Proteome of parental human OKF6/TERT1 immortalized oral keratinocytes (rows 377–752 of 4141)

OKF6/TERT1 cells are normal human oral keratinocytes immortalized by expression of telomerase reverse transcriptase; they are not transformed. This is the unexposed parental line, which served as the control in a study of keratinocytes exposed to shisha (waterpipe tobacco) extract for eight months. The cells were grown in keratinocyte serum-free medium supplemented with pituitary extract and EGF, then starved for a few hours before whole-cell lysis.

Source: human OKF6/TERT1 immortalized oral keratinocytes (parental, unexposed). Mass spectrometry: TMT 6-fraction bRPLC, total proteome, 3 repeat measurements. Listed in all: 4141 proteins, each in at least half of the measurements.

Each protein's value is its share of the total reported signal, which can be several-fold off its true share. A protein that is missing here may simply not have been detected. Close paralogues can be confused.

| gene | protein | share (%) |
| --- | --- | --- |
| IFI16 | gamma-interferon-inducible protein 16 isoform X1 | 0.064 |
| STRAP | Serine-threonine kinase receptor-associated protein | 0.063 |
| SH3KBP1 | SH3 domain-containing kinase-binding protein 1 isoform X1 | 0.063 |
| RSL1D1 | Ribosomal L1 domain-containing protein 1 | 0.063 |
| THRAP3 | Thyroid hormone receptor-associated protein 3 | 0.063 |
| PSMA6 | Proteasome subunit alpha type-6 | 0.063 |
| PRMT1 | Protein arginine N-methyltransferase 1 | 0.063 |
| S100A10 | Protein S100-A10 | 0.063 |
| ACADVL | Very long-chain specific acyl-CoA dehydrogenase, mitochondrial | 0.063 |
| DHX15 | ATP-dependent RNA helicase DHX15 | 0.063 |
| RPL23 | Large ribosomal subunit protein uL14 | 0.063 |
| SDHA | Succinate dehydrogenase [ubiquinone] flavoprotein subunit, mitochondrial | 0.062 |
| PDLIM1 | PDZ and LIM domain protein 1 | 0.062 |
| ARHGDIA | rho GDP-dissociation inhibitor 1 isoform X1 | 0.061 |
| OAS2 | 2'-5'-oligoadenylate synthase 2 | 0.061 |
| DNAJB1 | DnaJ homolog subfamily B member 1 | 0.061 |
| OLA1 | Obg-like ATPase 1 | 0.061 |
| MKI67 | Proliferation marker protein Ki-67 | 0.061 |
| RPL28 | Large ribosomal subunit protein eL28 | 0.061 |
| RAB7A | Ras-related protein Rab-7a | 0.061 |
| SEPT2 | septin-2 isoform X1 | 0.06 |
| EFHD2 | EF-hand domain-containing protein D2 | 0.06 |
| PSMD11 | 26S proteasome non-ATPase regulatory subunit 11 | 0.06 |
| SF3B1 | Splicing factor 3B subunit 1 | 0.06 |
| NUP93 | Nuclear pore complex protein Nup93 | 0.06 |
| UPF1 | regulator of nonsense transcripts 1 isoform X1 | 0.06 |
| DDX21 | Nucleolar RNA helicase 2 | 0.06 |
| NUMA1 | nuclear mitotic apparatus protein 1 isoform X1 | 0.06 |
| PSMC5 | 26S proteasome regulatory subunit 8 | 0.06 |
| PSMC4 | 26S proteasome regulatory subunit 6B | 0.059 |
| WARS1 | Tryptophan--tRNA ligase, cytoplasmic | 0.059 |
| HDGF | Hepatoma-derived growth factor | 0.059 |
| ERP44 | Endoplasmic reticulum resident protein 44 | 0.059 |
| GOT1 | Aspartate aminotransferase, cytoplasmic | 0.059 |
| PGM1 | Phosphoglucomutase-1 | 0.059 |
| ERP29 | Endoplasmic reticulum resident protein 29 | 0.059 |
| UQCRC1 | Cytochrome b-c1 complex subunit 1, mitochondrial | 0.058 |
| SBDS | Ribosome maturation protein SBDS | 0.058 |
| EIF4G2 | Eukaryotic translation initiation factor 4 gamma 2 | 0.058 |
| ARPC2 | Actin-related protein 2/3 complex subunit 2 | 0.058 |
| HSPH1 | Heat shock protein 105 kDa | 0.058 |
| PTPN1 | Tyrosine-protein phosphatase non-receptor type 1 | 0.058 |
| P4HA2 | Prolyl 4-hydroxylase subunit alpha-2 | 0.058 |
| FUBP1 | far upstream element-binding protein 1 isoform X4 | 0.058 |
| PCMT1 | Protein-L-isoaspartate(D-aspartate) O-methyltransferase | 0.058 |
| ETFB | Electron transfer flavoprotein subunit beta | 0.058 |
| LARP1 | La-related protein 1 | 0.058 |
| COPG1 | Coatomer subunit gamma-1 | 0.058 |
| PDIA6 | Protein disulfide-isomerase A6 | 0.058 |
| GMPS | GMP synthase [glutamine-hydrolyzing] isoform X1 | 0.058 |
| PHB1 | Prohibitin 1 | 0.057 |
| XPO1 | Exportin-1 | 0.057 |
| QARS1 | Glutamine--tRNA ligase | 0.057 |
| RPS5 | Small ribosomal subunit protein uS7 | 0.057 |
| ATAD3A | ATPase family AAA domain-containing protein 3A | 0.057 |
| PREP | Prolyl endopeptidase | 0.056 |
| NANS | N-acetylneuraminate-9-phosphate synthase | 0.056 |
| TOP1 | DNA topoisomerase 1 | 0.056 |
| RPL18 | Large ribosomal subunit protein eL18 | 0.056 |
| CNDP2 | Cytosolic non-specific dipeptidase | 0.056 |
| AP2M1 | AP-2 complex subunit mu | 0.056 |
| LRRC59 | Leucine-rich repeat-containing protein 59 | 0.056 |
| IFIT3 | Interferon-induced protein with tetratricopeptide repeats 3 | 0.056 |
| DNM1L | Dynamin-1-like protein | 0.056 |
| CAB39 | Calcium-binding protein 39 | 0.055 |
| SUCLA2 | Succinate--CoA ligase [ADP-forming] subunit beta, mitochondrial | 0.055 |
| PSMC3 | 26S proteasome regulatory subunit 6A | 0.055 |
| PC | Pyruvate carboxylase, mitochondrial | 0.055 |
| AK1 | adenylate kinase isoenzyme 1 isoform 2 | 0.055 |
| LAD1 | Ladinin-1 | 0.055 |
| CAPNS1 | Calpain small subunit 1 | 0.055 |
| LETM1 | Mitochondrial proton/calcium exchanger protein | 0.055 |
| COX4I1 | Cytochrome c oxidase subunit 4 isoform 1, mitochondrial | 0.055 |
| USO1 | General vesicular transport factor p115 | 0.055 |
| RPL35 | Large ribosomal subunit protein uL29 | 0.055 |
| PLOD3 | Multifunctional procollagen lysine hydroxylase and glycosyltransferase LH3 | 0.054 |
| ALDH18A1 | Delta-1-pyrroline-5-carboxylate synthase | 0.054 |
| GLG1 | Golgi apparatus protein 1 | 0.054 |
| RPS25 | Small ribosomal subunit protein eS25 | 0.054 |
| CORO1A | Coronin-1A | 0.054 |
| ECHS1 | Enoyl-CoA hydratase, mitochondrial | 0.054 |
| UQCRC2 | Cytochrome b-c1 complex subunit 2, mitochondrial | 0.054 |
| NT5E | 5'-nucleotidase | 0.054 |
| EIF3E | Eukaryotic translation initiation factor 3 subunit E | 0.054 |
| LUZP1 | Leucine zipper protein 1 | 0.054 |
| HP1BP3 | Heterochromatin protein 1-binding protein 3 | 0.054 |
| SSRP1 | FACT complex subunit SSRP1 isoform X1 | 0.054 |
| NASP | Nuclear autoantigenic sperm protein | 0.054 |
| LASP1 | LIM and SH3 domain protein 1 | 0.054 |
| PLAA | Phospholipase A-2-activating protein | 0.053 |
| RDX | Radixin | 0.053 |
| RCC2 | Protein RCC2 | 0.053 |
| ATP5PO | ATP synthase peripheral stalk subunit OSCP, mitochondrial | 0.053 |
| RPS23 | Small ribosomal subunit protein uS12 | 0.053 |
| CTNND1 | Catenin delta-1 | 0.053 |
| ITGA2 | Integrin alpha-2 | 0.053 |
| HNRNPUL2 | Heterogeneous nuclear ribonucleoprotein U-like protein 2 | 0.053 |
| ATP5PD | ATP synthase peripheral stalk subunit d, mitochondrial | 0.053 |
| ETFA | Electron transfer flavoprotein subunit alpha, mitochondrial | 0.052 |
| ACOT7 | Cytosolic acyl coenzyme A thioester hydrolase | 0.052 |
| RNH1 | Ribonuclease inhibitor | 0.052 |
| DCTN2 | Dynactin subunit 2 | 0.052 |
| SMC2 | Structural maintenance of chromosomes protein 2 | 0.052 |
| SFXN1 | Sideroflexin-1 | 0.052 |
| RPL9 | Large ribosomal subunit protein uL6 | 0.052 |
| RPS12 | Small ribosomal subunit protein eS12 | 0.052 |
| PSMC6 | 26S proteasome regulatory subunit 10B | 0.051 |
| MAP1B | Microtubule-associated protein 1B | 0.051 |
| EHD1 | EH domain-containing protein 1 | 0.051 |
| FLII | protein flightless-1 homolog isoform X1 | 0.051 |
| ACAT2 | Acetyl-CoA acetyltransferase, cytosolic | 0.051 |
| ETF1 | Eukaryotic peptide chain release factor subunit 1 | 0.051 |
| EIF2S3 | Eukaryotic translation initiation factor 2 subunit 3 | 0.051 |
| MYO1C | Unconventional myosin-Ic | 0.051 |
| HNRNPAB | Heterogeneous nuclear ribonucleoprotein A/B | 0.051 |
| MCM3 | DNA replication licensing factor MCM3 | 0.051 |
| RPS15A | Small ribosomal subunit protein uS8 | 0.051 |
| YWHAH | 14-3-3 protein eta | 0.051 |
| HADHB | trifunctional enzyme subunit beta, mitochondrial isoform X1 | 0.051 |
| TXNRD1 | Thioredoxin reductase 1, cytoplasmic | 0.051 |
| RANBP2 | E3 SUMO-protein ligase RanBP2 isoform X1 | 0.051 |
| BSG | Basigin | 0.05 |
| GSS | Glutathione synthetase | 0.05 |
| HMOX2 | Heme oxygenase 2 | 0.05 |
| RPL29 | Large ribosomal subunit protein eL29 | 0.05 |
| HNRNPDL | Heterogeneous nuclear ribonucleoprotein D-like | 0.05 |
| H1-3 | Histone H1.3 | 0.05 |
| RPL31 | Large ribosomal subunit protein eL31 | 0.05 |
| SRSF1 | Serine/arginine-rich splicing factor 1 | 0.05 |
| PKP3 | Plakophilin-3 | 0.05 |
| ESYT1 | Extended synaptotagmin-1 | 0.05 |
| RPS21 | Small ribosomal subunit protein eS21 | 0.05 |
| FDPS | Farnesyl pyrophosphate synthase | 0.05 |
| RALY | RNA-binding protein Raly | 0.049 |
| LMAN1 | Protein ERGIC-53 | 0.049 |
| H2BC3 | Histone H2B type 1-B | 0.049 |
| PSMD12 | 26S proteasome non-ATPase regulatory subunit 12 | 0.049 |
| TPT1 | translationally-controlled tumor protein isoform 1 | 0.049 |
| USP5 | Ubiquitin carboxyl-terminal hydrolase 5 | 0.049 |
| CAPN1 | Calpain-1 catalytic subunit | 0.049 |
| AP2A1 | AP-2 complex subunit alpha-1 | 0.049 |
| TYMP | Thymidine phosphorylase | 0.049 |
| ARPC1B | Actin-related protein 2/3 complex subunit 1B | 0.049 |
| TECR | Very-long-chain enoyl-CoA reductase | 0.049 |
| APEH | Acylamino-acid-releasing enzyme | 0.048 |
| CACYBP | Calcyclin-binding protein | 0.048 |
| DPYSL2 | Dihydropyrimidinase-related protein 2 | 0.048 |
| TCERG1 | transcription elongation regulator 1 isoform X1 | 0.048 |
| ATP6V1A | V-type proton ATPase catalytic subunit A | 0.048 |
| EEF1B2 | Elongation factor 1-beta | 0.048 |
| AP3B1 | AP-3 complex subunit beta-1 | 0.048 |
| CYB5R3 | NADH-cytochrome b5 reductase 3 | 0.048 |
| CRYBG1 | Beta/gamma crystallin domain-containing protein 1 | 0.048 |
| IARS2 | Isoleucine--tRNA ligase, mitochondrial | 0.048 |
| TRIM25 | E3 ubiquitin/ISG15 ligase TRIM25 | 0.047 |
| NOP56 | Nucleolar protein 56 | 0.047 |
| RANBP1 | Ran-specific GTPase-activating protein | 0.047 |
| RPL30 | Large ribosomal subunit protein eL30 | 0.047 |
| PTGES3 | prostaglandin E synthase 3 isoform X3 | 0.047 |
| ESD | S-formylglutathione hydrolase | 0.047 |
| FAM120A | Constitutive coactivator of PPAR-gamma-like protein 1 | 0.047 |
| IGF2BP2 | insulin-like growth factor 2 mRNA-binding protein 2 isoform c | 0.047 |
| ELOB | Elongin-B | 0.047 |
| GM2A | Ganglioside GM2 activator | 0.047 |
| TMED10 | Transmembrane emp24 domain-containing protein 10 | 0.047 |
| NOMO2 | BOS complex subunit NOMO2 | 0.047 |
| ALYREF | THO complex subunit 4 | 0.046 |
| DNAJC3 | dnaJ homolog subfamily C member 3 isoform X1 | 0.046 |
| TBCA | Tubulin-specific chaperone A | 0.046 |
| RPS20 | Small ribosomal subunit protein uS10 | 0.046 |
| MCM4 | DNA replication licensing factor MCM4 | 0.046 |
| UPP1 | Uridine phosphorylase 1 | 0.046 |
| ITGAV | Integrin alpha-V | 0.046 |
| RRM1 | Ribonucleoside-diphosphate reductase large subunit | 0.046 |
| RNPEP | Aminopeptidase B | 0.046 |
| AGRN | Agrin | 0.046 |
| HNRNPF | Heterogeneous nuclear ribonucleoprotein F | 0.046 |
| MYO6 | unconventional myosin-VI isoform X1 | 0.046 |
| PAFAH1B1 | platelet-activating factor acetylhydrolase IB subunit alpha isoform X2 | 0.046 |
| AK2 | Adenylate kinase 2, mitochondrial | 0.046 |
| ASPH | aspartyl/asparaginyl beta-hydroxylase isoform X1 | 0.046 |
| RPL27 | Large ribosomal subunit protein eL27 | 0.046 |
| CTSD | Cathepsin D | 0.046 |
| CHD4 | Chromodomain-helicase-DNA-binding protein 4 | 0.045 |
| RBMX | RNA-binding motif protein, X chromosome | 0.045 |
| SDHB | Succinate dehydrogenase [ubiquinone] iron-sulfur subunit, mitochondrial | 0.045 |
| EIF2S1 | Eukaryotic translation initiation factor 2 subunit 1 | 0.045 |
| ANXA11 | annexin A11 isoform X1 | 0.045 |
| ACIN1 | Apoptotic chromatin condensation inducer in the nucleus | 0.045 |
| SMS | spermine synthase isoform X1 | 0.045 |
| PRKAR1A | cAMP-dependent protein kinase type I-alpha regulatory subunit | 0.045 |
| OAT | Ornithine aminotransferase, mitochondrial | 0.045 |
| AP1G1 | AP-1 complex subunit gamma-1 | 0.045 |
| PLOD1 | Procollagen-lysine,2-oxoglutarate 5-dioxygenase 1 | 0.045 |
| HNRNPA0 | Heterogeneous nuclear ribonucleoprotein A0 | 0.045 |
| KHDRBS1 | KH domain-containing, RNA-binding, signal transduction-associated protein 1 | 0.045 |
| GLOD4 | Glyoxalase domain-containing protein 4 | 0.045 |
| KRT15 | keratin, type I cytoskeletal 15 isoform X1 | 0.045 |
| SH3BGRL3 | SH3 domain-binding glutamic acid-rich-like protein 3 | 0.045 |
| PABPC4 | Polyadenylate-binding protein 4 | 0.044 |
| FDFT1 | Squalene synthase | 0.044 |
| DPP3 | Dipeptidyl peptidase 3 | 0.044 |
| EIF3H | Eukaryotic translation initiation factor 3 subunit H | 0.044 |
| PPA2 | Inorganic pyrophosphatase 2, mitochondrial | 0.044 |
| LAMB1 | laminin subunit beta-1 isoform X1 | 0.044 |
| RAB14 | Ras-related protein Rab-14 | 0.044 |
| CTSB | Cathepsin B | 0.044 |
| KIAA0368 | proteasome-associated protein ECM29 homolog | 0.044 |
| PUF60 | poly(U)-binding-splicing factor PUF60 isoform X1 | 0.044 |
| PGM2 | Phosphopentomutase | 0.044 |
| BCLAF1 | Bcl-2-associated transcription factor 1 | 0.044 |
| EIF2AK2 | Interferon-induced, double-stranded RNA-activated protein kinase | 0.043 |
| DDX60 | Probable ATP-dependent RNA helicase DDX60 | 0.043 |
| RPS17 | Small ribosomal subunit protein eS17 | 0.043 |
| YWHAQ | 14-3-3 protein theta | 0.043 |
| RTN4 | Reticulon-4 | 0.043 |
| PDHA1 | Pyruvate dehydrogenase E1 component subunit alpha, somatic form, mitochondrial | 0.043 |
| TUBB6 | Tubulin beta-6 chain | 0.043 |
| CD2AP | CD2-associated protein | 0.043 |
| ARPC5 | Actin-related protein 2/3 complex subunit 5 | 0.043 |
| CAPRIN1 | Caprin-1 | 0.043 |
| KRT1 | Keratin, type II cytoskeletal 1 | 0.043 |
| IRF6 | Interferon regulatory factor 6 | 0.043 |
| LRRFIP1 | Leucine-rich repeat flightless-interacting protein 1 | 0.043 |
| TRAP1 | Heat shock protein 75 kDa, mitochondrial | 0.043 |
| PEBP1 | Phosphatidylethanolamine-binding protein 1 | 0.042 |
| RAP1GDS1 | Rap1 GTPase-GDP dissociation stimulator 1 | 0.042 |
| H1-4 | Histone H1.4 | 0.042 |
| ALDOC | Fructose-bisphosphate aldolase C | 0.042 |
| SMC1A | Structural maintenance of chromosomes protein 1A | 0.042 |
| HPRT1 | Hypoxanthine-guanine phosphoribosyltransferase | 0.042 |
| H2AC7 | Histone H2A type 1-D | 0.042 |
| PDLIM5 | PDZ and LIM domain protein 5 isoform X6 | 0.042 |
| KHSRP | far upstream element-binding protein 2 isoform X1 | 0.042 |
| ANPEP | Aminopeptidase N | 0.042 |
| EIF5 | Eukaryotic translation initiation factor 5 | 0.042 |
| NSUN2 | RNA cytosine C(5)-methyltransferase NSUN2 | 0.042 |
| SF3B3 | Splicing factor 3B subunit 3 | 0.042 |
| MTREX | Exosome RNA helicase MTR4 | 0.042 |
| SMC3 | Structural maintenance of chromosomes protein 3 | 0.042 |
| ANP32B | Acidic leucine-rich nuclear phosphoprotein 32 family member B | 0.042 |
| SEPT7 | septin-7 isoform X2 | 0.042 |
| PSMD14 | 26S proteasome non-ATPase regulatory subunit 14 | 0.042 |
| DDOST | Dolichyl-diphosphooligosaccharide--protein glycosyltransferase 48 kDa subunit | 0.042 |
| TGFBI | Transforming growth factor-beta-induced protein ig-h3 | 0.042 |
| ALDH9A1 | 4-trimethylaminobutyraldehyde dehydrogenase | 0.042 |
| TFRC | Transferrin receptor protein 1 | 0.042 |
| CSRP1 | Cysteine and glycine-rich protein 1 | 0.041 |
| MYDGF | Myeloid-derived growth factor | 0.041 |
| IMPDH2 | inosine-5'-monophosphate dehydrogenase 2 isoform X1 | 0.041 |
| PALM2AKAP2 | PALM2-AKAP2 fusion protein | 0.041 |
| UBA2 | SUMO-activating enzyme subunit 2 | 0.041 |
| HCLS1 | Hematopoietic lineage cell-specific protein | 0.041 |
| SH3GL1 | Endophilin-A2 | 0.041 |
| EFL1 | Elongation factor-like GTPase 1 | 0.041 |
| DEK | protein DEK isoform X1 | 0.041 |
| GPD2 | Glycerol-3-phosphate dehydrogenase, mitochondrial | 0.041 |
| YWHAB | 14-3-3 protein beta/alpha | 0.041 |
| ACACA | Acetyl-CoA carboxylase 1 | 0.041 |
| ILF2 | Interleukin enhancer-binding factor 2 | 0.041 |
| EIF2S2 | Eukaryotic translation initiation factor 2 subunit 2 | 0.041 |
| PFKM | ATP-dependent 6-phosphofructokinase, muscle type isoform X1 | 0.041 |
| FTL | Ferritin light chain | 0.041 |
| DLST | Dihydrolipoyllysine-residue succinyltransferase component of 2-oxoglutarate dehydrogenase complex, mitochondrial | 0.041 |
| ERO1A | ERO1-like protein alpha | 0.041 |
| PPP1R12A | protein phosphatase 1 regulatory subunit 12A isoform X1 | 0.041 |
| TUBB | Tubulin beta chain | 0.041 |
| SUCLG2 | Succinate--CoA ligase [GDP-forming] subunit beta, mitochondrial | 0.041 |
| AKR1A1 | Aldo-keto reductase family 1 member A1 | 0.041 |
| MYO1E | Unconventional myosin-Ie | 0.04 |
| S100A14 | Protein S100-A14 | 0.04 |
| PSMA5 | Proteasome subunit alpha type-5 | 0.04 |
| ITPR3 | Inositol 1,4,5-trisphosphate-gated calcium channel ITPR3 | 0.04 |
| NOP58 | Nucleolar protein 58 | 0.04 |
| SF3A1 | Splicing factor 3A subunit 1 | 0.04 |
| USP14 | Ubiquitin carboxyl-terminal hydrolase 14 | 0.04 |
| GTPBP4 | GTP-binding protein 4 | 0.04 |
| SLC7A5 | Large neutral amino acids transporter small subunit 1 | 0.04 |
| HSPA4L | Heat shock 70 kDa protein 4L | 0.04 |
| NDUFAF2 | NADH dehydrogenase [ubiquinone] 1 alpha subcomplex assembly factor 2 | 0.04 |
| HMGB1 | High mobility group protein B1 | 0.04 |
| SNX6 | Sorting nexin-6 | 0.04 |
| SRP72 | Signal recognition particle subunit SRP72 | 0.04 |
| COPS2 | COP9 signalosome complex subunit 2 | 0.04 |
| TXN | Thioredoxin | 0.04 |
| HUWE1 | E3 ubiquitin-protein ligase HUWE1 isoform X2 | 0.04 |
| TROVE2 | 60 kDa SS-A/Ro ribonucleoprotein isoform X1 | 0.04 |
| HINT1 | Adenosine 5'-monophosphoramidase HINT1 | 0.04 |
| XDH | Xanthine dehydrogenase/oxidase | 0.04 |
| FKBP5 | Peptidyl-prolyl cis-trans isomerase FKBP5 | 0.039 |
| CCAR2 | Cell cycle and apoptosis regulator protein 2 | 0.039 |
| EGFR | Epidermal growth factor receptor | 0.039 |
| SAE1 | SUMO-activating enzyme subunit 1 | 0.039 |
| NAP1L4 | Nucleosome assembly protein 1-like 4 | 0.039 |
| FEN1 | Flap endonuclease 1 | 0.039 |
| SLC25A1 | tricarboxylate transport protein, mitochondrial isoform b | 0.039 |
| HSPE1 | 10 kDa heat shock protein, mitochondrial | 0.039 |
| PITRM1 | Presequence protease, mitochondrial | 0.039 |
| MOGS | Mannosyl-oligosaccharide glucosidase | 0.039 |
| SNRPD2 | Small nuclear ribonucleoprotein Sm D2 | 0.039 |
| MAPK1 | Mitogen-activated protein kinase 1 | 0.039 |
| CBR1 | Carbonyl reductase [NADPH] 1 | 0.039 |
| PRMT5 | Protein arginine N-methyltransferase 5 | 0.039 |
| ACAT1 | Acetyl-CoA acetyltransferase, mitochondrial | 0.039 |
| GBP1 | Guanylate-binding protein 1 | 0.039 |
| GGH | Gamma-glutamyl hydrolase | 0.039 |
| DBNL | Drebrin-like protein | 0.039 |
| RPL37 | Large ribosomal subunit protein eL37 | 0.039 |
| HADH | Hydroxyacyl-coenzyme A dehydrogenase, mitochondrial | 0.039 |
| DLAT | Dihydrolipoyllysine-residue acetyltransferase component of pyruvate dehydrogenase complex, mitochondrial | 0.038 |
| RPL27A | Large ribosomal subunit protein uL15 | 0.038 |
| VDAC3 | Non-selective voltage-gated ion channel VDAC3 | 0.038 |
| SPCS2 | Signal peptidase complex subunit 2 | 0.038 |
| RPN2 | Dolichyl-diphosphooligosaccharide--protein glycosyltransferase subunit 2 | 0.038 |
| RAB1A | Ras-related protein Rab-1A | 0.038 |
| STT3A | Dolichyl-diphosphooligosaccharide--protein glycosyltransferase subunit STT3A | 0.038 |
| PSMD5 | 26S proteasome non-ATPase regulatory subunit 5 | 0.038 |
| PPP5C | serine/threonine-protein phosphatase 5 isoform X1 | 0.038 |
| SOD1 | Superoxide dismutase [Cu-Zn] | 0.038 |
| STOML2 | Stomatin-like protein 2, mitochondrial | 0.038 |
| RCN1 | Reticulocalbin-1 | 0.038 |
| EDF1 | Endothelial differentiation-related factor 1 | 0.038 |
| RAD50 | DNA repair protein RAD50 | 0.038 |
| CLTB | Clathrin light chain B | 0.038 |
| CHCHD3 | MICOS complex subunit MIC19 | 0.038 |
| TUBA4A | Tubulin alpha-4A chain | 0.038 |
| PSMA2 | Proteasome subunit alpha type-2 | 0.038 |
| DPYSL3 | Dihydropyrimidinase-related protein 3 | 0.038 |
| ATXN2L | Ataxin-2-like protein | 0.037 |
| GEMIN5 | Gem-associated protein 5 | 0.037 |
| ACTR2 | Actin-related protein 2 | 0.037 |
| LMAN2 | Vesicular integral-membrane protein VIP36 | 0.037 |
| RBM14 | RNA-binding protein 14 | 0.037 |
| HK2 | hexokinase-2 isoform X1 | 0.037 |
| SRRT | serrate RNA effector molecule homolog isoform X1 | 0.037 |
| PDCD5 | Programmed cell death protein 5 | 0.037 |
| DSTN | Destrin | 0.037 |
| H1-0 | Histone H1.0 | 0.037 |
| UBE2I | SUMO-conjugating enzyme UBC9 isoform X1 | 0.037 |
| PDLIM7 | PDZ and LIM domain protein 7 | 0.037 |
| ACTC1 | Actin, alpha cardiac muscle 1 | 0.037 |
| SRP54 | Signal recognition particle subunit SRP54 | 0.037 |
| SERPINB6 | serpin B6 isoform X1 | 0.037 |
| OGA | Protein O-GlcNAcase | 0.037 |
| PNP | Purine nucleoside phosphorylase | 0.037 |
| EHD4 | EH domain-containing protein 4 | 0.037 |
| RAD23B | UV excision repair protein RAD23 homolog B | 0.037 |
| TMOD3 | Tropomodulin-3 | 0.037 |
| G3BP1 | Ras GTPase-activating protein-binding protein 1 | 0.037 |
| COPS4 | COP9 signalosome complex subunit 4 | 0.037 |
| BAG3 | BAG family molecular chaperone regulator 3 | 0.037 |
| SKIC3 | Superkiller complex protein 3 | 0.037 |
| GFPT1 | glutamine--fructose-6-phosphate aminotransferase [isomerizing] 1 isoform X1 | 0.037 |
| RPL38 | Large ribosomal subunit protein eL38 | 0.037 |
| PTPN12 | Tyrosine-protein phosphatase non-receptor type 12 | 0.037 |
| ZC3HAV1 | Zinc finger CCCH-type antiviral protein 1 | 0.037 |
| TPP2 | tripeptidyl-peptidase 2 isoform X1 | 0.037 |
| PFDN6 | Prefoldin subunit 6 | 0.036 |
| DDX46 | Probable ATP-dependent RNA helicase DDX46 | 0.036 |
| CSTB | Cystatin-B | 0.036 |
| MCM6 | DNA replication licensing factor MCM6 | 0.036 |
| KRT10 | keratin, type I cytoskeletal 10 isoform X1 | 0.036 |
| FKBP3 | peptidyl-prolyl cis-trans isomerase FKBP3 isoform X1 | 0.036 |
| CYFIP1 | cytoplasmic FMR1-interacting protein 1 1287 isoform c | 0.036 |
| PITPNB | phosphatidylinositol transfer protein beta isoform isoform X1 | 0.036 |
| ATP1B3 | Sodium/potassium-transporting ATPase subunit beta-3 | 0.036 |
| PPP3CA | Protein phosphatase 3 catalytic subunit alpha | 0.036 |
| TMEM43 | Transmembrane protein 43 | 0.036 |
| AKAP12 | A-kinase anchor protein 12 | 0.036 |
| PPP2R2A | Serine/threonine-protein phosphatase 2A 55 kDa regulatory subunit B alpha isoform | 0.036 |
| ELAVL1 | ELAV-like protein 1 | 0.036 |
| TSN | Translin | 0.036 |
| HMGN1 | Non-histone chromosomal protein HMG-14 | 0.035 |
| RPL37A | Large ribosomal subunit protein eL43 | 0.035 |
| U2AF2 | Splicing factor U2AF 65 kDa subunit | 0.035 |
| PRPF40A | pre-mRNA-processing factor 40 homolog A isoform X2 | 0.035 |